Title: cDNA FLJ53025, highly similar to Complement C4-B (B7Z1F8), Homo sapiens

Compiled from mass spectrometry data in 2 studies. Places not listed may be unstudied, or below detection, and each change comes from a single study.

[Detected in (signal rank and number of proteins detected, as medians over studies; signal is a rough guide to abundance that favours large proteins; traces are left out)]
intervertebral disc; rank 630 of 1400 (1 study)
intervertebral disc (Homo sapiens with Mycobacterium tuberculosis); rank 630 of 1400 (1 study)
interventricular septum; rank 3500 of 5400 (1 study)